== Equus caballus GC, Vitamin D-binding protein ==

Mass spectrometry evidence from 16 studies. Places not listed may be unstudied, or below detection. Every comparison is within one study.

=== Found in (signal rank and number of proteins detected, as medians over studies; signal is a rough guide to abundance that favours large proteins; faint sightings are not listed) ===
- synovial fluid	#10 of 420 (2 studies)
- peritoneal fluid	#20 of 100 (1 study)
- blood plasma	#24 of 110 (2 studies, 23 to 26)
- endometrium	#110 of 2000 (1 study)
- blood serum	#11 of 20 (1 study)
- dental pulp	#83 of 880 (1 study)
- right atrium	#250 of 3900 (2 studies, 240 to 250)
- left atrium	#230 of 3100 (3 studies, 110 to 280)
- common digital extensor tendon	#290 of 3800 (1 study)
- right ventricle	#400 of 4600 (1 study)
- deep digital flexor tendon	#380 of 3900 (1 study)
- superficial digital flexor tendon	#420 of 4600 (1 study)
- uterine fluid	#160 of 360 (1 study)
- seminal plasma	#250 of 550 (1 study)
- articular cartilage	#580 of 3000 (1 study)
- left ventricle	#650 of 3600 (2 studies, 590 to 720)

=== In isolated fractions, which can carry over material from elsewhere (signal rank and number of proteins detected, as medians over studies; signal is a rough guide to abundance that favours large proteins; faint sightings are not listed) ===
- synovial fluid, depleted of abundant proteins	#11 of 280 (1 study)
- blood plasma, depleted of abundant proteins	#36 of 930 (1 study)
- endometrial mesenchymal stem cells, culture medium	#46 of 230 (1 study)